## TUBGCP5 Gamma-tubulin complex component 5 in Homo sapiens

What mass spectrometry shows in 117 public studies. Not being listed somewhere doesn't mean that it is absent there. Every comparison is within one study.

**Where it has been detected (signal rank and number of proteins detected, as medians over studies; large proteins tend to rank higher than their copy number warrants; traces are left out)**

SK-MEL-239 cells [#600 of 4700 (1 study)]
D283 Med cells [#2100 of 9600 (1 study)]
OVCAR-8 cells [#2000 of 6000 (1 study)]
Panc 10.05 cells [#2300 of 5500 (1 study)]
K029A cells [#2600 of 6600 (1 study)]
hCMEC/D3 cells [#1800 of 3200 (1 study)]
granulosa cells [#1900 of 3400 (1 study)]
OCI-Ly1 cells [#3100 of 7900 (1 study)]
iPSC-derived midbrain progenitor cells [#2900 of 6700 (1 study)]
JJN-3 cells [#3300 of 8400 (1 study)]
skeletal muscle [#2600 of 5100 (1 study)]
Ewing sarcoma cells [#3100 of 7300 (1 study)]
NCI-H929 cells [#3800 of 8500 (1 study)]
aortic smooth muscle cells [#3000 of 5300 (1 study)]
GAMG cells [#3500 of 7400 (1 study)]
KBM-7 cells [#3600 of 7500 (1 study)]
mesangial cells [#3600 of 6800 (1 study)]
MDA-MB-231 cells [#4300 of 9300 (2 studies, 3500 to 5100)]
LM2 cells [#3900 of 7400 (1 study)]
A375 cells [#4100 of 7900 (2 studies, 2700 to 5400)]
H441 cells [#4100 of 7600 (1 study)]
mesenchymal stem cells [#3700 of 6300 (1 study)]
melanoma [#4000 of 7300 (1 study)]
A549 cells [#4200 of 8100 (6 studies, 3600 to 5700)]
HaCaT cells [#4100 of 7500 (2 studies, 3900 to 4300)]
BE(2)-C cells [#4300 of 7400 (1 study)]
induced pluripotent stem cells [#4700 of 8800 (2 studies, 3700 to 5700)]
22Rv1 cells [#4300 of 7300 (1 study)]
HT-1080 cells [#4800 of 8900 (1 study)]
PC-3 cells [#4600 of 8300 (2 studies, 3600 to 5600)]
MCF7 cells [#4700 of 8300 (1 study)]
HAP1 cells [#4800 of 8600 (3 studies, 3800 to 4900)]
RKO cells [#4400 of 7200 (2 studies, 4300 to 4500)]
T-ALL cells [#4600 of 7500 (1 study)]
Jurkat cells [#4600 of 7600 (6 studies, 2800 to 5600)]
MM.1S cells [#4800 of 8300 (1 study)]
2-cell embryo [#4200 of 6100 (1 study)]
BT-474 cells [#4200 of 6100 (3 studies, 3900 to 5800)]
H1299 cells [#4700 of 7500 (2 studies, 4400 to 4900)]
HEK293T cells [#5000 of 8500 (5 studies, 4500 to 6300)]
K562 cells [#4900 of 8200 (2 studies, 4100 to 5600)]
HaCaT cells (Homo sapiens with Human alphaherpesvirus 1) [#4400 of 6600 (1 study)]
HMC3 cells [#4900 of 8200 (1 study)]
GSC456 glioblastoma stem cells [#4500 of 7000 (1 study)]
LS180 cells [#5700 of 11000 (1 study)]
A549 cells (Homo sapiens with Influenza A virus) [#5100 of 8800 (2 studies, 4300 to 5900)]
TIG-3 cells [#4500 of 6700 (1 study)]
HEK293 cells [#5000 of 8200 (8 studies, middle half 4400 to 5600)]
LPS141 cells [#5000 of 8200 (1 study)]
urothelial cells (Homo sapiens with BK polyomavirus) [#4800 of 7500 (1 study)]
U-87 MG cells [#4900 of 7900 (2 studies, 4100 to 5600)]
NCI-H2030 cells [#4900 of 7900 (1 study)]
Ramos cells [#4600 of 6800 (1 study)]
urothelial cells [#4800 of 7500 (1 study)]
SH-SY5Y cells [#5400 of 9400 (4 studies, 4700 to 6700)]
LS1034 cells [#5000 of 7900 (1 study)]
NALM-6 cells [#5100 of 8100 (1 study)]
SEM cells [#5100 of 8100 (1 study)]
TEX cells [#4700 of 6800 (1 study)]
HCT116 cells [#5400 of 8800 (4 studies, 1700 to 5800)]
trophectoderm-like cells [#5400 of 8600 (1 study)]
embryoid bodies [#5700 of 9500 (1 study)]
lymphoma cell lines [#5600 of 9100 (1 study)]
U2OS cells [#5400 of 8700 (3 studies, 5400 to 6900)]
NB1 cells [#5400 of 8300 (2 studies, 4300 to 6400)]
Merkel cell carcinoma xenograft tumor (Homo sapiens with Mus musculus) [#6100 of 11000 (1 study)]
HFFF-TERT fibroblasts (Homo sapiens with Vaccinia virus) [#5000 of 7200 (1 study)]
Flp-In 293 cells [#5200 of 7700 (1 study)]
ARPE-19 cells [#5400 of 8300 (1 study)]
SK-MEL-28 cells [#6100 of 11000 (1 study)]
renal proximal tubular epithelial cells (Homo sapiens with BK polyomavirus) [#5100 of 7500 (1 study)]
iPSC-derived astrocytes (Homo sapiens with JC polyomavirus) [#5200 of 7600 (1 study)]
embryonic stem cells [#5700 of 9300 (2 studies, 5500 to 6000)]
lentoid bodies [#5600 of 8700 (1 study)]
renal proximal tubular epithelial cells [#5200 of 7500 (1 study)]
foreskin fibroblasts [#5700 of 9000 (1 study)]
SNU-C5 cells (Homo sapiens with Escherichia coli) [#5800 of 9100 (1 study)]
head and neck squamous cell carcinoma tumor [#5800 of 9200 (1 study)]
SNU-C5 cells [#5400 of 8000 (1 study)]
aortic endothelial cells [#5700 of 8600 (1 study)]
A431 cells [#5500 of 7900 (1 study)]
HUVEC [#5700 of 8500 (1 study)]
brain endothelial cells [#5800 of 8500 (1 study)]
cultured cancer cells [#5800 of 8300 (1 study)]
MAST109 cells [#6000 of 8700 (1 study)]
kidney endothelial cells [#5900 of 8500 (1 study)]
lung endothelial cells [#5900 of 8500 (1 study)]
T-REx-293 cells [#6200 of 8900 (1 study)]
kidney tubular epithelial cells [#6400 of 9200 (1 study)]
MDA-MB-468 cells [#7000 of 11000 (1 study)]
Huh7 cells [#7100 of 11000 (1 study)]
1321N1 cells [#7100 of 11000 (1 study)]

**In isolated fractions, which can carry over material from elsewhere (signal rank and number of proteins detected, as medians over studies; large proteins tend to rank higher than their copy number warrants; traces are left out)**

KE-37 cells, centrosomes [#590 of 3000 (1 study)]

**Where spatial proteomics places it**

cytosol, including cytoskeleton [HCC827 cells, MCF7 cells, NCI-H322 cells, U251 cells]
cytosol [NCI-H1568 cells, NCI-H1975 cells, NCI-H2009 cells, NCI-H727 cells]

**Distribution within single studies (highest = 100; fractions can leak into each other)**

Panc 10.05 cells 100, MIA PaCa-2 cells 20, SW1990 cells 14, AsPC-1 cells 5, down to PANC-1 cells 2

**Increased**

human 22Rv1 prostate cancer cells vs human RWPE-1 benign prostate epithelial cells | 22Rv1 prostate cancer cells vs benign RWPE-1 cells, both in MEM | 1.7× (n=3)
human Calu-3 cells | SARS-CoV-2 infection (24 h) vs mock | 1.4× (n=3)
H9 human embryonic stem cells differentiating into induced neurons by NGN2 induction | day 1 vs day 0 of neuronal differentiation | 1.9× (n=2)
H9 human embryonic stem cells differentiating into induced neurons by NGN2 induction | day 2 vs day 0 of neuronal differentiation | 2.2× (n=2)
H9 human embryonic stem cells differentiating into induced neurons by NGN2 induction | day 4 vs day 0 of neuronal differentiation | 2× (n=2)
H9 human embryonic stem cells differentiating into induced neurons by NGN2 induction | day 6 vs day 0 of neuronal differentiation | 2.1× (n=2); this study has 3 more such comparisons
human MCF7 breast cancer cells | long-term estrogen deprivation vs parental regular medium | 1.6× (n=3)
human PC3 prostate cancer cells vs human RWPE-1 benign prostate epithelial cells | PC3 prostate cancer cells vs benign RWPE-1 cells, both in MEM | 2.3× (n=3)

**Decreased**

human HEK293T cells | chronic heat stress 39 °C for 1 day vs 37 °C, wild type | 1.6× (n=3)
human HEK293T cells | chronic heat stress 39 °C for 1 day vs 37 °C, Hsp90α knockout | 2.8× (n=3)
human HEK293T cells | chronic heat stress 39 °C for 4 days vs 37 °C, Hsp90α knockout | 1.8× (n=3)
proliferative early-passage human IMR90 lung fibroblasts | DMAG-17 (3 days) vs untreated | 2× (n=3)
human induced pluripotent stem cells 201B7 vs human dermal fibroblasts HDF1388 in culture | iPSC 201B7 vs parental dermal fibroblasts | 1.7× (n=3)
human KOLF2.1J iPSCs differentiated into neurons in culture | day 10 of neuronal differentiation vs undifferentiated iPSCs | 1.7× (n=5)
human KOLF2.1J iPSCs differentiated into neurons in culture | day 14 of neuronal differentiation vs undifferentiated iPSCs | 3.1× (n=5)
human KOLF2.1J iPSCs differentiated into neurons in culture | day 21 of neuronal differentiation vs undifferentiated iPSCs | 2.3× (n=5)
human Ff-I01 iPSCs differentiated into hepatocyte-like cells in 2D culture | day 7 of differentiation vs day 0 iPSCs | 1.9× (n=3)
human Ff-I01 iPSCs differentiated into hepatocyte-like cells in 2D culture | day 9 of differentiation vs day 0 iPSCs | 1.5× (n=3)
human Ff-I01 iPSCs differentiated into hepatocyte-like cells in 2D culture | day 11 of differentiation vs day 0 iPSCs | 1.7× (n=3)
human Ff-I01 iPSCs differentiated into hepatocyte-like cells in 2D culture | day 13 of differentiation vs day 0 iPSCs | 1.9× (n=3); this study has 2 more such comparisons
human K029A melanoma cells | chronic BRAF-inhibitor resistant vs parental, both DMSO-treated | 1.3× (n=3)
human MDA-MB-231 triple-negative breast cancer cells | radioresistant vs parental (radiosensitive) | 2.3× (n=3)
human PANC-1 pancreatic cancer cells | PRLX-93936 (500 nM, 10 h) vs DMSO | 1.6× (n=3)
human PaTu-8902 pancreatic cancer cells | 5 uM brequinar (24 h) vs DMSO | 1.4× (n=3)
human PaTu-8902 pancreatic cancer cells | 500 nM brequinar (7 days) vs DMSO | 1.6× (n=3)
human PaTu-8902 pancreatic cancer cells | 5 uM brequinar (7 days) vs DMSO | 1.7× (n=3)
human PC3 cells | compound T (48 h) vs DMSO | 1.8× (n=3)
human ReNcell neural stem cells differentiated into neurons | day 3 vs day 0 of neuronal induction, 2D culture | 1.4× (n=2)
human ReNcell neural stem cells differentiated into neurons | day 18 vs day 0 of neuronal induction, 2D culture | 1.4× (n=2)
human WI-38 fibroblast cells | aging vs control | 2.2×

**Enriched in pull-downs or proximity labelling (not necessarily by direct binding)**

anti-FLAG pull-downs from human HCT116 colon cancer cells | FLAG-MAPK1 pull-down vs empty vector pull-down | 4.3× (n=6)
immunoprecipitates from human HCT116 cells | anti-HUWE1 pull-down vs IgG control, in parental cells | 3.2× (n=3)
immunoprecipitates from human HCT116 cells | anti-HUWE1 pull-down vs IgG control, in HUWE1-WT cells | 3.7× (n=3)
immunoprecipitates from parental human HCT116 cells | HUWE1 pull-down vs IgG control, parental cells | quantified only in Parental HUWE1 IP (n=3)
immunoprecipitates from human HCT116 cells with the wild-type HUWE1 cysteine re-introduced at the endogenous locus | HUWE1 pull-down vs IgG control, HUWE1-WT cells | quantified only in WT HUWE1 IP (n=3)
anti-FLAG pull-downs from human Flp-In T-REx HEK293 cells inducibly expressing V5-FLAG-tagged GCase or empty vector | wild-type GCase pull-down vs empty vector control | 3.4× (n=2)
APEX2 proximity-labelling streptavidin pull-downs from human HEK293 Flp-In T-REx cells | APEX2-ULK1 vs APEX2 alone, both with non-targeting siRNA | 5.8× (n=3)
centrosome-bait immunoprecipitates from iPSC-derived human neurons (day 40) | CP110 pull-down vs no-antibody control | quantified only in CP110 (n=4)
streptavidin pull-downs of biotinylated proteins from human RKO cells expressing TurboID-TRIM52 vs streptavidin pull-downs of biotinylated proteins from human RKO cells expressing TurboID-EGFP | TurboID-TRIM52 pull-down vs TurboID-EGFP pull-down, both with epoxomicin | 9.9× (n=3)
APEX2 proximity-labelling streptavidin pull-downs from human U2OS Flp-In T-REx cells expressing mitochondria-anchored FRB-FIS1 | APEX2-ULK1 wild type vs APEX2 alone, both tethered to mitochondria | 5.2× (n=3)
APEX2 proximity-labelling streptavidin pull-downs from human U2OS Flp-In T-REx cells expressing mitochondria-anchored FRB-FIS1 | APEX2-ULK1-K46I vs APEX2 alone, both tethered to mitochondria | 2.8× (n=3)